**Akkermansia muciniphila Uncharacterized protein (Amuc_1229)**

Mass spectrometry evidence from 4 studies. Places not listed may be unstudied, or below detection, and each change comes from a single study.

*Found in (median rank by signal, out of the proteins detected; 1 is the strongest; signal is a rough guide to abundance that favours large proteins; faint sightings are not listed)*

cultured cells: #140 of 710 (3 studies, 100 to 220)
feces (Mus musculus with Bacteroides caecimuris with Akkermansia muciniphila): #840 of 3900 (1 study)

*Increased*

feces of gnotobiotic mice colonized with Bacteroides caecimuris; added Akkermansia muciniphila vs Bacteroides caecimuris alone, in control mice: quantified only in wild type, +Akkermansia (n=6)
feces of gnotobiotic mice colonized with Bacteroides caecimuris; added Akkermansia muciniphila vs Bacteroides caecimuris alone, in Hsp60-deleted mice: quantified only in Hsp60 deletion, +Akkermansia (n=6)